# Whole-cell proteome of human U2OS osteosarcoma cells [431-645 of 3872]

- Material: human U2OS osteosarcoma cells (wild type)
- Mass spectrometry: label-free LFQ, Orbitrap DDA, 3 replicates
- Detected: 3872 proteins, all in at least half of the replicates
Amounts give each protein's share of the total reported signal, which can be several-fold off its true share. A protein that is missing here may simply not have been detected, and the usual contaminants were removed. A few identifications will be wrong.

Flavin reductase (NADPH) (BLVRB) [P30043]: 0.037%; Fructose-bisphosphate aldolase C (ALDOC) [P09972]: 0.037%; Keratin, type I cytoskeletal 18 (KRT18) [P05783]: 0.037%; Serine/arginine-rich splicing factor 2 (SRSF2) [Q01130]: 0.037%; Lupus La protein (SSB) [P05455]: 0.037%; Obg-like ATPase 1 (OLA1) [Q9NTK5]: 0.037%; Heterogeneous nuclear ribonucleoprotein H (HNRNPH1) [P31943]: 0.037%; Nucleolar RNA helicase 2 (DDX21) [Q9NR30]: 0.037%; Inorganic pyrophosphatase (PPA1) [Q15181]: 0.037%; Puromycin-sensitive aminopeptidase (NPEPPS) [P55786]: 0.037%; Alpha-centractin (ACTR1A) [P61163]: 0.037%; 26S proteasome regulatory subunit 7 (PSMC2) [P35998]: 0.037%; Proteasome subunit beta type-1 (PSMB1) [P20618]: 0.037%; High mobility group protein B2 (HMGB2) [P26583]: 0.037%; Aspartate aminotransferase, cytoplasmic (GOT1) [P17174]: 0.037%.
Eukaryotic peptide chain release factor GTP-binding subunit ERF3B (GSPT2) [Q8IYD1]: 0.037%; Ribosomal RNA processing protein 36 homolog (RRP36/ING2) [Q96EU6]: 0.037%; Protein S100-A11 (S100A11) [P31949]: 0.037%; Cytochrome c oxidase subunit 2 (MT-CO2) [P00403]: 0.036%; Pre-mRNA-processing factor 19 (PRPF19) [Q9UMS4]: 0.036%; 26S proteasome non-ATPase regulatory subunit 11 (PSMD11) [O00231]: 0.036%; ATPase family AAA domain-containing protein 3A (ATAD3A) [Q9NVI7]: 0.036%; Cytosolic non-specific dipeptidase (CNDP2) [Q96KP4]: 0.036%; Small nuclear ribonucleoprotein G (SNRPG/SNRPGP15) [P62308]: 0.036%; Carbonyl reductase [NADPH] 1 (CBR1) [P16152]: 0.036%; Mitogen-activated protein kinase 1 (MAPK1) [P28482]: 0.036%; Valine--tRNA ligase (VARS1) [P26640]: 0.036%; Mitochondrial carrier homolog 2 (MTCH2) [Q9Y6C9]: 0.036%; Jupiter microtubule associated homolog 1 (JPT1) [Q9UK76]: 0.036%; Nucleolar and coiled-body phosphoprotein 1 (NOLC1) [Q14978]: 0.036%.
Transcription intermediary factor 1-beta (TRIM28) [Q13263]: 0.035%; Activator of 90 kDa heat shock protein ATPase homolog 1 (AHSA1) [O95433]: 0.035%; Eukaryotic translation initiation factor 4B (EIF4B) [P23588]: 0.035%; Thymidine kinase, cytosolic (TK1) [P04183]: 0.035%; Microtubule-associated protein 1B (MAP1B) [P46821]: 0.035%; Proteasome activator complex subunit 2 (PSME2) [Q9UL46]: 0.035%; ATP synthase F(1) complex subunit delta, mitochondrial (ATP5F1D) [P30049]: 0.035%; Clathrin light chain A (CLTA) [P09496]: 0.035%; Eukaryotic translation initiation factor 5B (EIF5B) [O60841]: 0.035%; Proteasome subunit beta type-3 (PSMB3) [P49720]: 0.035%; Small ribosomal subunit protein uS19 (RPS15) [P62841]: 0.035%; Ran GTPase-activating protein 1 (RANGAP1) [P46060]: 0.035%; Proteasome activator complex subunit 1 (PSME1) [Q06323]: 0.035%; Large ribosomal subunit protein eL38 (RPL38) [P63173]: 0.035%; Histone-binding protein RBBP4 (RBBP4) [Q09028]: 0.035%.
Rho GTPase-activating protein 1 (ARHGAP1) [Q07960]: 0.034%; Myosin regulatory light chain 12A (MYL12A/MYL12B) [P19105]: 0.034%; Serine/threonine-protein phosphatase PP1-beta catalytic subunit (PPP1CB) [P62140]: 0.034%; Ras-related protein Rap-1b (RAP1B/RAP1BL) [P61224]: 0.034%; DNA replication licensing factor MCM2 (MCM2) [P49736]: 0.034%; U5 small nuclear ribonucleoprotein 200 kDa helicase (SNRNP200) [O75643]: 0.034%; DNA damage-binding protein 1 (DDB1) [Q16531]: 0.034%; Eukaryotic initiation factor 4A-II (EIF4A2) [Q14240]: 0.034%; GDP-L-fucose synthase (GFUS) [Q13630]: 0.034%; Serine-threonine kinase receptor-associated protein (STRAP) [Q9Y3F4]: 0.034%; Caprin-1 (CAPRIN1) [Q14444]: 0.034%; Endoplasmic reticulum resident protein 29 (ERP29) [P30040]: 0.034%; U1 small nuclear ribonucleoprotein A (SNRPA) [P09012]: 0.034%; Small ribosomal subunit protein eS21 (RPS21) [P63220]: 0.033%; ATP synthase F(1) complex subunit gamma, mitochondrial (ATP5F1C) [P36542]: 0.033%.
Myeloid-derived growth factor (MYDGF) [Q969H8]: 0.033%; Ras-related protein Rab-10 (RAB10) [P61026]: 0.033%; 26S proteasome regulatory subunit 10B (PSMC6) [P62333]: 0.033%; Signal recognition particle 14 kDa protein (SRP14) [P37108]: 0.033%; Isoleucine--tRNA ligase, cytoplasmic (IARS1) [P41252]: 0.033%; DNA replication licensing factor MCM7 (MCM7) [P33993]: 0.033%; Leucine-rich PPR motif-containing protein, mitochondrial (LRPPRC) [P42704]: 0.032%; Complement component 1 Q subcomponent-binding protein, mitochondrial (C1QBP) [Q07021]: 0.032%; Hepatoma-derived growth factor (HDGF) [P51858]: 0.032%; Asparagine synthetase [glutamine-hydrolyzing] (ASNS) [P08243]: 0.032%; Poly [ADP-ribose] polymerase 1 (PARP1) [P09874]: 0.032%; Cullin-associated NEDD8-dissociated protein 1 (CAND1) [Q86VP6]: 0.032%; RNA-binding protein Raly (RALY) [Q9UKM9]: 0.032%; Eukaryotic peptide chain release factor subunit 1 (ETF1) [P62495]: 0.032%; Proteasome subunit beta type-4 (PSMB4) [P28070]: 0.032%.
Twinfilin-2 (TWF2) [Q6IBS0]: 0.032%; Cytochrome c1, heme protein, mitochondrial (CYC1) [P08574]: 0.031%; 26S proteasome non-ATPase regulatory subunit 3 (PSMD3) [O43242]: 0.031%; Protein arginine N-methyltransferase 1 (PRMT1) [Q99873]: 0.031%; DNA replication licensing factor MCM3 (MCM3) [P25205]: 0.031%; B-cell receptor-associated protein 31 (BCAP31) [P51572]: 0.031%; Mannosyl-oligosaccharide glucosidase (MOGS) [Q13724]: 0.031%; Thymidylate synthase (TYMS) [P04818]: 0.031%; Cation-dependent mannose-6-phosphate receptor (M6PR) [P20645]: 0.031%; DNA replication licensing factor MCM5 (MCM5) [P33992]: 0.031%; Vesicle-trafficking protein SEC22b (SEC22B) [O75396]: 0.031%; Eukaryotic translation initiation factor 2 subunit 2 (EIF2S2) [P20042]: 0.031%; Aminoacyl tRNA synthase complex-interacting multifunctional protein 1 (AIMP1) [Q12904]: 0.031%; Vinculin (VCL) [P18206]: 0.031%; Splicing factor 3B subunit 3 (SF3B3) [Q15393]: 0.031%.
Septin-7 (SEPTIN7) [Q16181]: 0.03%; Ribosome biogenesis protein BRX1 homolog (BRIX1) [Q8TDN6]: 0.03%; Ribonuclease inhibitor (RNH1) [P13489]: 0.03%; Importin-5 (IPO5) [O00410]: 0.03%; Cleavage and polyadenylation specificity factor subunit 6 (CPSF6) [Q16630]: 0.03%; Cytochrome b-c1 complex subunit 2, mitochondrial (UQCRC2) [P22695]: 0.03%; Eukaryotic translation initiation factor 3 subunit D (EIF3D) [O15371]: 0.03%; CTP synthase 1 (CTPS1) [P17812]: 0.03%; Thioredoxin-related transmembrane protein 1 (TMX1) [Q9H3N1]: 0.03%; COP9 signalosome complex subunit 3 (COPS3) [Q9UNS2]: 0.03%; RNA-binding protein FXR1 (FXR1) [P51114]: 0.03%; Stomatin-like protein 2, mitochondrial (STOML2) [Q9UJZ1]: 0.03%; Proteasome subunit beta type-6 (PSMB6) [P28072]: 0.03%; Major vault protein (MVP) [Q14764]: 0.03%; DNA replication licensing factor MCM6 (MCM6) [Q14566]: 0.03%.
DNA-dependent protein kinase catalytic subunit (PRKDC) [P78527]: 0.03%; Drebrin (DBN1) [Q16643]: 0.03%; Protein arginine N-methyltransferase 5 (PRMT5) [O14744]: 0.03%; Hexokinase-1 (HK1) [P19367]: 0.03%; ELAV-like protein 1 (ELAVL1) [Q15717]: 0.03%; ATP-dependent RNA helicase DDX1 (DDX1) [Q92499]: 0.029%; BRCA2 and CDKN1A-interacting protein (BCCIP) [Q9P287]: 0.029%; Translocon-associated protein subunit delta (SSR4) [P51571]: 0.029%; Cytoskeleton-associated protein 4 (CKAP4) [Q07065]: 0.029%; RNA 2'-O-methyltransferase FBLL1 (FBLL1) [A6NHQ2]: 0.029%; Glutamine--tRNA ligase (QARS1) [P47897]: 0.029%; ATP-dependent DNA helicase Q1 (RECQL) [P46063]: 0.029%; Cell division control protein 42 homolog (CDC42) [P60953]: 0.029%; Eukaryotic translation initiation factor 3 subunit E (EIF3E) [P60228]: 0.029%; Large ribosomal subunit protein P1 (RPLP1) [P05386]: 0.029%.
Actin-related protein 2/3 complex subunit 4 (ARPC4) [P59998]: 0.029%; Ribosomal L1 domain-containing protein 1 (RSL1D1) [O76021]: 0.029%; Protein transport protein Sec61 subunit alpha isoform 1 (SEC61A1/SEC61A2) [P61619]: 0.029%; Chromobox protein homolog 3 (CBX3) [Q13185]: 0.029%; Retinol-binding protein 1 (RBP1) [P09455]: 0.028%; Very long-chain specific acyl-CoA dehydrogenase, mitochondrial (ACADVL) [P49748]: 0.028%; S-methyl-5'-thioadenosine phosphorylase (MTAP) [Q13126]: 0.028%; Serine/arginine-rich splicing factor 3 (SRSF3) [P84103]: 0.028%; Glutaminase kidney isoform, mitochondrial (GLS) [O94925]: 0.028%; Heterogeneous nuclear ribonucleoprotein D-like (HNRNPDL) [O14979]: 0.028%; Serine/arginine-rich splicing factor 6 (SRSF6) [Q13247]: 0.028%; Eukaryotic translation initiation factor 3 subunit K (EIF3K) [Q9UBQ5]: 0.028%; Small nuclear ribonucleoprotein E (SNRPE) [P62304]: 0.028%; Bifunctional methylenetetrahydrofolate dehydrogenase/cyclohydrolase, mitochondrial (MTHFD2) [P13995]: 0.028%; Scaffold attachment factor B2 (SAFB2) [Q14151]: 0.028%.
116 kDa U5 small nuclear ribonucleoprotein component (EFTUD2) [Q15029]: 0.028%; Dolichyl-diphosphooligosaccharide--protein glycosyltransferase subunit DAD1 (DAD1) [P61803]: 0.027%; Cytochrome b-c1 complex subunit 1, mitochondrial (UQCRC1) [P31930]: 0.027%; Ras GTPase-activating-like protein IQGAP1 (IQGAP1) [P46940]: 0.027%; 26S proteasome regulatory subunit 6A (PSMC3) [P17980]: 0.027%; Heterogeneous nuclear ribonucleoprotein H3 (HNRNPH3) [P31942]: 0.027%; Histone H1.10 (H1-10) [Q92522]: 0.027%; Alpha-aminoadipic semialdehyde dehydrogenase (ALDH7A1) [P49419]: 0.027%; Glutathione reductase, mitochondrial (GSR) [P00390]: 0.027%; Histone deacetylase 2 (HDAC2) [Q92769]: 0.027%; Derlin-1 (DERL1) [Q9BUN8]: 0.027%; 14-3-3 protein eta (YWHAH) [Q04917]: 0.027%; Electron transfer flavoprotein subunit alpha, mitochondrial (ETFA) [P13804]: 0.027%; Reticulocalbin-1 (RCN1) [Q15293]: 0.027%; Voltage-gated monoatomic cation channel TMEM109 (TMEM109) [Q9BVC6]: 0.027%.
Protein SGT1 homolog (SUGT1) [Q9Y2Z0]: 0.027%; Bifunctional glutamate/proline--tRNA ligase (EPRS1) [P07814]: 0.027%; Large ribosomal subunit protein mL62 (MRPL58) [Q14197]: 0.027%; Far upstream element-binding protein 2 (KHSRP) [Q92945]: 0.027%; Casein kinase II subunit alpha (CSNK2A1/CSNK2A3) [P68400]: 0.027%; Septin-9 (SEPTIN9) [Q9UHD8]: 0.027%; Succinate dehydrogenase [ubiquinone] flavoprotein subunit, mitochondrial (SDHA) [P31040]: 0.026%; Tubulin alpha-4A chain (TUBA4A) [P68366]: 0.026%; Heat shock protein 75 kDa, mitochondrial (TRAP1) [Q12931]: 0.026%; ATP synthase peripheral stalk subunit OSCP, mitochondrial (ATP5PO) [P48047]: 0.026%; Aldo-keto reductase family 1 member A1 (AKR1A1) [P14550]: 0.026%; eIF5-mimic protein 2 (BZW1) [Q7L1Q6]: 0.026%; Dolichyl-diphosphooligosaccharide--protein glycosyltransferase 48 kDa subunit (DDOST) [P39656]: 0.026%; Ubiquitin-conjugating enzyme E2 K (UBE2K) [P61086]: 0.026%; Glutathione S-transferase omega-1 (GSTO1) [P78417]: 0.026%.
26S proteasome non-ATPase regulatory subunit 8 (PSMD8) [P48556]: 0.026%; Synaptic vesicle membrane protein VAT-1 homolog (VAT1) [Q99536]: 0.026%; Ubiquitin-associated protein 2-like (UBAP2L) [Q14157]: 0.026%; Protein transport protein Sec61 subunit beta (SEC61B) [P60468]: 0.026%; Protein SET (SET) [Q01105]: 0.026%; Sorbitol dehydrogenase (SORD) [Q00796]: 0.026%; RNA-splicing ligase RtcB homolog (RTCB) [Q9Y3I0]: 0.026%; Peptidyl-prolyl cis-trans isomerase FKBP3 (FKBP3) [Q00688]: 0.026%; Arginine--tRNA ligase, cytoplasmic (RARS1) [P54136]: 0.026%; Dynamin-1-like protein (DNM1L) [O00429]: 0.026%; Programmed cell death protein 5 (PDCD5) [O14737]: 0.026%; Sodium/potassium-transporting ATPase subunit alpha-1 (ATP1A1) [P05023]: 0.026%; Septin-2 (SEPTIN2) [Q15019]: 0.026%; Calpain-2 catalytic subunit (CAPN2) [P17655]: 0.026%; Signal recognition particle subunit SRP72 (SRP72) [O76094]: 0.026%.
ATP-binding cassette sub-family E member 1 (ABCE1) [P61221]: 0.026%; Tubulin beta-8 chain (TUBB8) [Q3ZCM7]: 0.025%; Acyl-CoA-binding protein (DBI) [P07108]: 0.025%; Non-selective voltage-gated ion channel VDAC3 (VDAC3) [Q9Y277]: 0.025%; Basigin (BSG) [P35613]: 0.025%; Eukaryotic translation initiation factor 3 subunit L (EIF3L) [Q9Y262]: 0.025%; Aldo-keto reductase family 1 member B1 (AKR1B1) [P15121]: 0.025%; NADH-cytochrome b5 reductase 3 (CYB5R3) [P00387]: 0.025%; 26S proteasome non-ATPase regulatory subunit 1 (PSMD1) [Q99460]: 0.025%; Thymosin beta-15B (TMSB15B/TMSB15A) [P0CG35]: 0.025%; Guanine nucleotide-binding protein G(I)/G(S)/G(T) subunit beta-2 (GNB2) [P62879]: 0.025%; Coronin-1C (CORO1C) [Q9ULV4]: 0.025%; UTP--glucose-1-phosphate uridylyltransferase (UGP2) [Q16851]: 0.025%; GMP synthase [glutamine-hydrolyzing] (GMPS) [P49915]: 0.025%; Kinectin (KTN1) [Q86UP2]: 0.025%.
Aminoacyl tRNA synthase complex-interacting multifunctional protein 2 (AIMP2) [Q13155]: 0.025%; Eukaryotic translation initiation factor 6 (EIF6) [P56537]: 0.025%; Protein CDV3 homolog (CDV3) [Q9UKY7]: 0.025%; CD9 antigen (CD9) [P21926]: 0.025%; Leucine--tRNA ligase, cytoplasmic (LARS1) [Q9P2J5]: 0.025%; Prefoldin subunit 2 (PFDN2) [Q9UHV9]: 0.025%; Titin (TTN) [Q8WZ42]: 0.025%; Staphylococcal nuclease domain-containing protein 1 (SND1) [Q7KZF4]: 0.025%; RuvB-like 2 (RUVBL2) [Q9Y230]: 0.025%; Lipopolysaccharide-responsive and beige-like anchor protein (LRBA) [P50851]: 0.025%; Complex I assembly factor ACAD9, mitochondrial (ACAD9) [Q9H845]: 0.025%; Probable ATP-dependent RNA helicase DDX6 (DDX6) [P26196]: 0.025%; Ubiquitin thioesterase OTUB1 (OTUB1) [Q96FW1]: 0.025%; Stomatin (STOM) [P27105]: 0.025%; UV excision repair protein RAD23 homolog B (RAD23B) [P54727]: 0.025%.
Spectrin alpha chain, non-erythrocytic 1 (SPTAN1) [Q13813]: 0.024%; Asparagine--tRNA ligase, cytoplasmic (NARS1) [O43776]: 0.024%; Proteasome activator complex subunit 3 (PSME3) [P61289]: 0.024%; Splicing factor 3B subunit 1 (SF3B1) [O75533]: 0.024%; Profilin-2 (PFN2) [P35080]: 0.024%.